A0A6I8TMQ9 – Cystatin, Aedes aegypti

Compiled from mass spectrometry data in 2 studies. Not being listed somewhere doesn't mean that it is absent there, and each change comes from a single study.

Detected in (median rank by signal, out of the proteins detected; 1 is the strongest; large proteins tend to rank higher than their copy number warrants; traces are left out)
- larva — rank 180 of 860 (1 study)
- Aag-2 cells — rank 560 of 1400 (1 study)
- Aag-2 cells (Aedes aegypti with Chikungunya virus) — rank 540 of 1300 (1 study)